## PP_4012 (Isocitrate dehydrogenase, NADP-dependent, monomeric-type), Pseudomonas putida [Q88FS1]

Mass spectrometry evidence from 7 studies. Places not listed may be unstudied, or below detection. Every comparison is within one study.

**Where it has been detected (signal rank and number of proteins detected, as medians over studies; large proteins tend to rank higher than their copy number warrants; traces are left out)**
- cultured cells	rank 21 of 1800 (7 studies, 9 to 28)

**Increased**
- glucose with acetate vs glucose alone — Pseudomonas putida KT2440 wild-type strain cultures — 1.6x (n=3)

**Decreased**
- 0.5 g/L isoprenol vs glucose — Pseudomonas putida KT2440 wild-type cells carrying plasmid pTE518 — 1.8x (n=2)
- 1 g/L isoprenol vs glucose — Pseudomonas putida KT2440 wild-type cells carrying plasmid pTE518 — 2.5x (n=2)
- 2 g/L isoprenol vs glucose — Pseudomonas putida KT2440 wild-type cells carrying plasmid pTE518 — 2.1x (n=2)